## 5'-3' exoribonuclease 1 (KEM1), Candida albicans

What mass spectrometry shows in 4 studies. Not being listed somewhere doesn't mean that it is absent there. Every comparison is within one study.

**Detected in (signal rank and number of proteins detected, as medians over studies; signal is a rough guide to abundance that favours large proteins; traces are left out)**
cultured cells; no. 820 of 3600 (3 studies, 800 to 1100)
bone marrow-derived macrophages (Mus musculus with Candida albicans); no. 3300 of 9300 (1 study)

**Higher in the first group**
Candida albicans SC5314 cells | Lee medium vs YNB minimal medium | 1.9x (n=4)

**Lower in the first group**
Candida albicans SC5314 cells | YNB-NAG vs YNB minimal medium | 1.6x (n=4)